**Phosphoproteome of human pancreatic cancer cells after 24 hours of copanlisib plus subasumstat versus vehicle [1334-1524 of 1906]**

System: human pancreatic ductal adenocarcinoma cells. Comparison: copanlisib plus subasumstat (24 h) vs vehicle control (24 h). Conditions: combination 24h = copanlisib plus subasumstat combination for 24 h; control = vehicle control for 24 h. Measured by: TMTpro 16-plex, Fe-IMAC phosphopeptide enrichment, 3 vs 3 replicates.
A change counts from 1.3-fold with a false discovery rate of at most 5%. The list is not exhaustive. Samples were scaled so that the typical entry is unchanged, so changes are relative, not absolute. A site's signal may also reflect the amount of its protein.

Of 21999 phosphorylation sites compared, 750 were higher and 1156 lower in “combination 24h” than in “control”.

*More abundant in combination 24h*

| gene | residue | protein id | name | fold change |
| --- | --- | --- | --- | --- |
| IMMT | S528 | Q16891 | MICOS complex subunit MIC60 | 1.6-fold |
| ERCC6 | S1089 | A0A7P0T9G4 | DNA excision repair protein ERCC-6 | 1.6-fold |
| AATF | S320 | Q9NY61 | Protein AATF | 1.6-fold |
| ACBD5 | S196 | Q5T8D3 | Acyl-CoA-binding domain-containing protein 5 | 1.6-fold |
| TP53BP1 | S639 | Q12888 | TP53-binding protein 1 | 1.6-fold |
| RAP1B | S39 | P61224 | Ras-related protein Rap-1b | 1.6-fold |
| MDH1 | S333 | P40925 | Malate dehydrogenase, cytoplasmic | 1.6-fold |
| FKBP4 | S258 | Q02790 | Peptidyl-prolyl cis-trans isomerase FKBP4 | 1.6-fold |
| STMN3 | S50 | Q9NZ72 | Stathmin-3 | 1.5-fold |
| BRD8 | T569 | Q9H0E9 | Bromodomain-containing protein 8 | 1.5-fold |
| IRF2BPL | S215 | Q9H1B7 | Probable E3 ubiquitin-protein ligase IRF2BPL | 1.5-fold |
| CHD2 | S136 | O14647 | Chromodomain-helicase-DNA-binding protein 2 | 1.5-fold |
| INTS3 | S502 | Q68E01 | Integrator complex subunit 3 | 1.5-fold |
| HNRNPF | S104 | P52597 | Heterogeneous nuclear ribonucleoprotein F | 1.5-fold |
| PHF3 | S283 | Q92576 | PHD finger protein 3 | 1.5-fold |
| ZNF609 | S620 | O15014 | Zinc finger protein 609 | 1.5-fold |
| CPEB4 | S99 | Q17RY0 | Cytoplasmic polyadenylation element-binding protein 4 | 1.5-fold |
| DIDO1 | T1469 | Q9BTC0 | Death-inducer obliterator 1 | 1.5-fold |
| CTR9 | S1072 | Q6PD62 | RNA polymerase-associated protein CTR9 homolog | 1.5-fold |
| BCKDK | S31 | O14874 | Branched-chain alpha-ketoacid dehydrogenase kinase | 1.5-fold |
| GPRASP2 | S328 | Q96D09 | G-protein coupled receptor-associated sorting protein 2 | 1.5-fold |
| GPRASP2 | S330 | Q96D09 | G-protein coupled receptor-associated sorting protein 2 | 1.5-fold |
| MDM1 | S601 | Q8TC05 | Nuclear protein MDM1 | 1.5-fold |
| CHAMP1 | S284 | Q96JM3 | Chromosome alignment-maintaining phosphoprotein 1 | 1.5-fold |
| GRAMD4 | S24 | Q6IC98 | GRAM domain-containing protein 4 | 1.5-fold |
| SLC39A7 | S275 | Q92504 | Zinc transporter SLC39A7 | 1.5-fold |
| RETREG3 | T310 | Q86VR2 | Reticulophagy regulator 3 | 1.5-fold |
| ABCC10 | S852 | Q5T3U5 | ATP-binding cassette sub-family C member 10 | 1.5-fold |
| CHD2 | S1087 | O14647 | Chromodomain-helicase-DNA-binding protein 2 | 1.5-fold |
| RRP1 | S291 | P56182 | Ribosomal RNA processing protein 1 homolog A | 1.5-fold |
| PML | S38 | P29590 | Protein PML | 1.5-fold |
| PI4K2B | S17 | Q8TCG2 | Phosphatidylinositol 4-kinase type 2-beta | 1.5-fold |
| BPTF | S1681 | Q12830 | Nucleosome-remodeling factor subunit BPTF | 1.5-fold |
| CECR2 | T546 | Q9BXF3 | Cat eye syndrome critical region protein 2 | 1.5-fold |
| BCL2L13 | S291 | Q9BXK5 | Bcl-2-like protein 13 | 1.5-fold |
| ABCA1 | S1296 | O95477 | Phospholipid-transporting ATPase ABCA1 | 1.5-fold |
| YEATS2 | S465 | Q9ULM3 | YEATS domain-containing protein 2 | 1.5-fold |
| MAP7D1 | S399 | Q3KQU3 | MAP7 domain-containing protein 1 | 1.5-fold |
| ZFHX3 | S2896 | Q15911 | Zinc finger homeobox protein 3 | 1.5-fold |
| TOMM22 | S45 | Q9NS69 | Mitochondrial import receptor subunit TOM22 homolog | 1.5-fold |
| TP53BP1 | S1068 | Q12888 | TP53-binding protein 1 | 1.5-fold |
| TRIP11 | S1842 | Q15643 | Thyroid receptor-interacting protein 11 | 1.5-fold |
| SAFB2 | S787 | Q14151 | Scaffold attachment factor B2 | 1.5-fold |
| CHD2 | S1085 | O14647 | Chromodomain-helicase-DNA-binding protein 2 | 1.5-fold |
| MIER1 | S369 | Q8N108 | Mesoderm induction early response protein 1 | 1.5-fold |
| HNRNPH1 | S272 | P31943 | Heterogeneous nuclear ribonucleoprotein H | 1.5-fold |
| ZFC3H1 | S651 | O60293 | Zinc finger C3H1 domain-containing protein | 1.5-fold |
| TCF20 | S640 | Q9UGU0 | Transcription factor 20 | 1.5-fold |
| TP53BP1 | S552 | Q12888 | TP53-binding protein 1 | 1.5-fold |
| SMCHD1 | S1697 | A6NHR9 | Structural maintenance of chromosomes flexible hinge domain-containing protein 1 | 1.5-fold |
| HNRNPH1 | S104 | P31943 | Heterogeneous nuclear ribonucleoprotein H | 1.5-fold |
| HCFC1 | S1205 | P51610 | Host cell factor 1 | 1.5-fold |
| IMMT | S388 | Q16891 | MICOS complex subunit MIC60 | 1.5-fold |
| GLE1 | S96 | Q53GS7 | Nucleoporin GLE1 | 1.5-fold |
| INTS3 | S500 | Q68E01 | Integrator complex subunit 3 | 1.5-fold |
| KRT8 | S251 | P05787 | Keratin, type II cytoskeletal 8 | 1.5-fold |
| BCL9L | T957 | Q86UU0 | B-cell CLL/lymphoma 9-like protein | 1.5-fold |
| SLC39A7 | S276 | Q92504 | Zinc transporter SLC39A7 | 1.5-fold |
| AP3B2 | S733 and/or S735 and/or S738 | Q13367 | AP-3 complex subunit beta-2 | 1.5-fold |
| CXXC1 | S19 | Q9P0U4 | CXXC-type zinc finger protein 1 | 1.5-fold |
| AKAP13 | S2345 | Q12802 | A-kinase anchor protein 13 | 1.5-fold |
| RIF1 | S1384 | Q5UIP0 | Telomere-associated protein RIF1 | 1.5-fold |
| BNIP3L | S118 | O60238 | BCL2/adenovirus E1B 19 kDa protein-interacting protein 3-like | 1.5-fold |
| RRAGC | S95 | Q9HB90 | Ras-related GTP-binding protein C | 1.5-fold |
| TP53BP1 | S1113 | Q12888 | TP53-binding protein 1 | 1.5-fold |
| LARP7 | S337 | Q4G0J3 | La-related protein 7 | 1.5-fold |
| SMC3 | S1067 | Q9UQE7 | Structural maintenance of chromosomes protein 3 | 1.5-fold |
| ZNF687 | S1083 and/or S1085 | Q8N1G0 | Zinc finger protein 687 | 1.5-fold |
| ZNF148 | S412 | Q9UQR1 | Zinc finger protein 148 | 1.5-fold |
| SMC1A | S966 | Q14683 | Structural maintenance of chromosomes protein 1A | 1.5-fold |
| MDC1 | T1157 | Q14676 | Mediator of DNA damage checkpoint protein 1 | 1.5-fold |
| GORASP1 | T237 | Q9BQQ3 | Golgi reassembly-stacking protein 1 | 1.5-fold |
| TP53BP1 | S1114 | Q12888 | TP53-binding protein 1 | 1.5-fold |
| TPR | T1850 | P12270 | Nucleoprotein TPR | 1.5-fold |
| YTHDC1 | S315 | Q96MU7 | YTH domain-containing protein 1 | 1.5-fold |
| ATP2A2 | S663 | P16615 | Sarcoplasmic/endoplasmic reticulum calcium ATPase 2 | 1.5-fold |
| ZNF687 | S1087 | Q8N1G0 | Zinc finger protein 687 | 1.5-fold |
| GPATCH8 | S1076 | Q9UKJ3 | G patch domain-containing protein 8 | 1.5-fold |
| MRGBP | S191 | Q9NV56 | MRG/MORF4L-binding protein | 1.5-fold |
| PHLDA2 | S144 | Q53GA4 | Pleckstrin homology-like domain family A member 2 | 1.5-fold |
| ZC3H14 | S515 | Q6PJT7 | Zinc finger CCCH domain-containing protein 14 | 1.4-fold |
| ZNF687 | S1082 | Q8N1G0 | Zinc finger protein 687 | 1.4-fold |
| TOP2B | S1336 | Q02880 | DNA topoisomerase 2-beta | 1.4-fold |
| EPS8 | S685 | Q12929 | Epidermal growth factor receptor kinase substrate 8 | 1.4-fold |

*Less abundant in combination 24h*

| gene | site | accession | description | fold change |
| --- | --- | --- | --- | --- |
| NIPBL | T599 | Q6KC79 | Nipped-B-like protein | 1.9-fold |
| LIN9 | T96 | Q5TKA1 | Protein lin-9 homolog | 1.9-fold |
| CDT1 | S391 | Q9H211 | DNA replication factor Cdt1 | 1.9-fold |
| CHAF1A | S141 | Q13111 | Chromatin assembly factor 1 subunit A | 1.9-fold |
| SVIL | S238 | O95425 | Supervillin | 1.9-fold |
| AUNIP | S267 | Q9H7T9 | Aurora kinase A- and ninein-interacting protein | 1.9-fold |
| RAD18 | S103 | Q9NS91 | E3 ubiquitin-protein ligase RAD18 | 1.9-fold |
| TNS3 | S660 | Q68CZ2 | Tensin-3 | 1.9-fold |
| BUB1 | S655 | O43683 | Mitotic checkpoint serine/threonine-protein kinase BUB1 | 1.9-fold |
| MIS18BP1 | S860 | Q6P0N0 | Mis18-binding protein 1 | 1.9-fold |
| MKI67 | S1098 | P46013 | Proliferation marker protein Ki-67 | 1.9-fold |
| ZNF235 | S249 | Q14590 | Zinc finger protein 235 | 1.9-fold |
| MYBL2 | T440 | P10244 | Myb-related protein B | 1.9-fold |
| DDRGK1 | S30 | Q96HY6 | DDRGK domain-containing protein 1 | 1.9-fold |
| ARHGAP11A | S847 | Q6P4F7 | Rho GTPase-activating protein 11A | 1.9-fold |
| TOP2A | S1474 | P11388 | DNA topoisomerase 2-alpha | 1.9-fold |
| MIS18A | S36 | Q9NYP9 | Protein Mis18-alpha | 1.9-fold |
| HMGA1 | T53 | P17096 | High mobility group protein HMG-I/HMG-Y | 1.9-fold |
| NFIC | S277 | P08651 | Nuclear factor 1 C-type | 1.9-fold |
| GOLGA2 | S438 | Q08379 | Golgin subfamily A member 2 | 1.9-fold |
| TRIM24 | S654 | O15164 | Transcription intermediary factor 1-alpha | 1.9-fold |
| CUL4B | S53 | Q13620 | Cullin-4B | 1.9-fold |
| TET3 | S801 | O43151 | Methylcytosine dioxygenase TET3 | 1.9-fold |
| FANCM | S34 | Q8IYD8 | Fanconi anemia group M protein | 1.9-fold |
| ANKZF1 | T462 | Q9H8Y5 | tRNA endonuclease ANKZF1 | 1.9-fold |
| SLC3A2 | S103 | P08195 | Amino acid transporter heavy chain SLC3A2 | 1.9-fold |
| PCM1 | S977 | Q15154 | Pericentriolar material 1 protein | 1.9-fold |
| LIG3 | S210 | P49916 | DNA ligase 3 | 1.9-fold |
| DDX21 | S567 | Q9NR30 | Nucleolar RNA helicase 2 | 1.9-fold |
| RRBP1 | T275 | Q9P2E9 | Ribosome-binding protein 1 | 1.9-fold |
| UTP11 | S241 | Q9Y3A2 | Probable U3 small nucleolar RNA-associated protein 11 | 1.9-fold |
| PLEKHG3 | S631 | A1L390 | Pleckstrin homology domain-containing family G member 3 | 1.9-fold |
| BCORL1 | T1461 | Q5H9F3 | BCL-6 corepressor-like protein 1 | 1.9-fold |
| SYNJ1 | S830 | O43426 | Synaptojanin-1 | 1.9-fold |
| DNMT1 | S189 | P26358 | DNA (cytosine-5)-methyltransferase 1 | 1.9-fold |
| MYBL2 | S282 | P10244 | Myb-related protein B | 1.9-fold |
| MIS18BP1 | T702 | Q6P0N0 | Mis18-binding protein 1 | 1.9-fold |
| NUP42 | S106 | O15504 | Nucleoporin NUP42 | 1.9-fold |
| ASF1B | T179 | Q9NVP2 | Histone chaperone ASF1B | 1.9-fold |
| FTSJ3 | S688 | Q8IY81 | pre-rRNA 2'-O-ribose RNA methyltransferase FTSJ3 | 1.9-fold |
| MKI67 | S357 | P46013 | Proliferation marker protein Ki-67 | 1.9-fold |
| BRWD1 | S2063 | Q9NSI6 | Bromodomain and WD repeat-containing protein 1 | 1.8-fold |
| NFIL3 | S301 | Q16649 | Nuclear factor interleukin-3-regulated protein | 1.8-fold |
| ZNF319 | S338 | Q9P2F9 | Zinc finger protein 319 | 1.8-fold |
| MLLT4 | S1713 | J3KN01 | Afadin | 1.8-fold |
| MAP7D3 | S461 | Q8IWC1 | MAP7 domain-containing protein 3 | 1.8-fold |
| CENPL | S39 | Q8N0S6 | Centromere protein L | 1.8-fold |
| SMARCA4 | S1417 | P51532 | Transcription activator BRG1 | 1.8-fold |
| TICRR | T1307 | Q7Z2Z1 | Treslin | 1.8-fold |
| DBF4B | S288 | Q8NFT6 | Protein DBF4 homolog B | 1.8-fold |
| AKAP1 | S445 | Q92667 | A-kinase anchor protein 1, mitochondrial | 1.8-fold |
| ATAD5 | S1222 | Q96QE3 | ATPase family AAA domain-containing protein 5 | 1.8-fold |
| ADNP2 | S1024 | Q6IQ32 | Activity-dependent neuroprotector homeobox protein 2 | 1.8-fold |
| CDCA3 | S87 | Q99618 | Cell division cycle-associated protein 3 | 1.8-fold |
| GPRIN1 | S277 | Q7Z2K8 | G protein-regulated inducer of neurite outgrowth 1 | 1.8-fold |
| CCNB2 | S92 | O95067 | G2/mitotic-specific cyclin-B2 | 1.8-fold |
| CDT1 | S394 | Q9H211 | DNA replication factor Cdt1 | 1.8-fold |
| CKAP2 | T579 | Q8WWK9 | Cytoskeleton-associated protein 2 | 1.8-fold |
| NCAPD2 | S585 | Q15021 | Condensin complex subunit 1 | 1.8-fold |
| CEP350 | S258 | Q5VT06 | Centrosome-associated protein 350 | 1.8-fold |
| KIF22 | S543 | Q14807 | Kinesin-like protein KIF22 | 1.8-fold |
| TICRR | S923 | Q7Z2Z1 | Treslin | 1.8-fold |
| CDCA3 | T37 | Q99618 | Cell division cycle-associated protein 3 | 1.8-fold |
| NFIC | S487 | P08651 | Nuclear factor 1 C-type | 1.8-fold |
| CAP2 | S301 | P40123 | Adenylyl cyclase-associated protein 2 | 1.8-fold |
| KCTD3 | S711 | Q9Y597 | BTB/POZ domain-containing protein KCTD3 | 1.8-fold |
| ARHGAP11A | T508 | Q6P4F7 | Rho GTPase-activating protein 11A | 1.8-fold |
| GTF3A | S175 | Q92664 | Transcription factor IIIA | 1.8-fold |
| KDM3A | S463 | Q9Y4C1 | Lysine-specific demethylase 3A | 1.8-fold |
| DTL | T516 | Q9NZJ0 | Denticleless protein homolog | 1.8-fold |
| MORC2 | S725 | Q9Y6X9 | ATPase MORC2 | 1.8-fold |
| CENPF | S1651 | P49454 | Centromere protein F | 1.8-fold |
| ZNF318 | S1896 | Q5VUA4 | Zinc finger protein 318 | 1.8-fold |
| RANBP2 | S2462 | P49792 | E3 SUMO-protein ligase RanBP2 | 1.8-fold |
| FANCD2 | S1435 | Q9BXW9 | Fanconi anemia group D2 protein | 1.8-fold |
| RSF1 | S397 | Q96T23 | Remodeling and spacing factor 1 | 1.8-fold |
| RAD18 | S471 | Q9NS91 | E3 ubiquitin-protein ligase RAD18 | 1.8-fold |
| TACC1 | S91 | O75410 | Transforming acidic coiled-coil-containing protein 1 | 1.8-fold |
| ESCO1 | S200 | Q5FWF5 | N-acetyltransferase ESCO1 | 1.8-fold |
| NUSAP1 | S63 | Q9BXS6 | Nucleolar and spindle-associated protein 1 | 1.8-fold |
| SRGAP2 | S1053 and/or S1061 | O75044 | SLIT-ROBO Rho GTPase-activating protein 2 | 1.8-fold |
| NOL8 | S267 | Q76FK4 | Nucleolar protein 8 | 1.8-fold |
| C2CD2L | S464 | O14523 | Phospholipid transfer protein C2CD2L | 1.8-fold |
| TOP2A | T1470 | P11388 | DNA topoisomerase 2-alpha | 1.8-fold |
| RIF1 | S782 | Q5UIP0 | Telomere-associated protein RIF1 | 1.8-fold |
| KIF4A | S507 | O95239 | Chromosome-associated kinesin KIF4A | 1.8-fold |
| ANLN | S54 | Q9NQW6 | Anillin | 1.8-fold |
| TEX2 | S166 | Q8IWB9 | Testis-expressed protein 2 | 1.8-fold |
| SAMHD1 | T592 | Q9Y3Z3 | Deoxynucleoside triphosphate triphosphohydrolase SAMHD1 | 1.8-fold |
| USP1 | S313 | O94782 | Ubiquitin carboxyl-terminal hydrolase 1 | 1.8-fold |
| KDM2A | T550 | Q9Y2K7 | Lysine-specific demethylase 2A | 1.8-fold |
| MBD3 | S37 | O95983 | Methyl-CpG-binding domain protein 3 | 1.8-fold |
| MKI67 | S2941 | P46013 | Proliferation marker protein Ki-67 | 1.8-fold |
| KIF20B | T560 | Q96Q89 | Kinesin-like protein KIF20B | 1.8-fold |
| SETD2 | T1872 | Q9BYW2 | Histone-lysine N-methyltransferase SETD2 | 1.8-fold |
| CD2AP | S514 | Q9Y5K6 | CD2-associated protein | 1.8-fold |
| ARFGAP1 | S343 | Q8N6T3 | ADP-ribosylation factor GTPase-activating protein 1 | 1.8-fold |
| TOP2A | S1471 | P11388 | DNA topoisomerase 2-alpha | 1.8-fold |
| CCDC102A | S28 | Q96A19 | Coiled-coil domain-containing protein 102A | 1.8-fold |
| EPHB4 | Y581 | P54760 | Ephrin type-B receptor 4 | 1.8-fold |
| MKI67 | S2466 | P46013 | Proliferation marker protein Ki-67 | 1.8-fold |
| CENPU | S204 | Q71F23 | Centromere protein U | 1.8-fold |
| TANC2 | S1476 | Q9HCD6 | Protein TANC2 | 1.8-fold |
| ANKLE2 | S875 | Q86XL3 | Ankyrin repeat and LEM domain-containing protein 2 | 1.8-fold |
| SRPRB | T214 | Q9Y5M8 | Signal recognition particle receptor subunit beta | 1.8-fold |
| CDCA3 | S68 | Q99618 | Cell division cycle-associated protein 3 | 1.8-fold |
| MTMR6 | S589 | Q9Y217 | Phosphatidylinositol-3,5-bisphosphate 3-phosphatase MTMR6 | 1.8-fold |